gyrA, DNA gyrase subunit A, Helicobacter pylori [Q9ZLD9]

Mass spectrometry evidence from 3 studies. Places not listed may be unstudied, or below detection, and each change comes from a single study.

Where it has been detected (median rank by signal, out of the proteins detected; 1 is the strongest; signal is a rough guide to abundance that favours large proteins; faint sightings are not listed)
• cultured cells — #180 of 1100 (3 studies, 170 to 400)

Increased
• shaving supernatant of live Helicobacter pylori strain J99 cells | trypsin shaving vs no trypsin, 10 min, unfixed cells | 2.3× (n=4)
• shaving supernatant of live Helicobacter pylori strain J99 cells | trypsin shaving vs no trypsin, 20 min, unfixed cells | 2.2× (n=4)
• shaving supernatant of live Helicobacter pylori strain J99 cells | trypsin shaving vs no trypsin, 30 min, unfixed cells | 2.6× (n=4)
• shaving supernatant of live Helicobacter pylori strain J99 cells | trypsin shaving vs no trypsin, 10 min, PFA-fixed cells | 2.2× (n=4)
• shaving supernatant of live Helicobacter pylori strain J99 cells | trypsin shaving vs no trypsin, 30 min, PFA-fixed cells | 2× (n=4)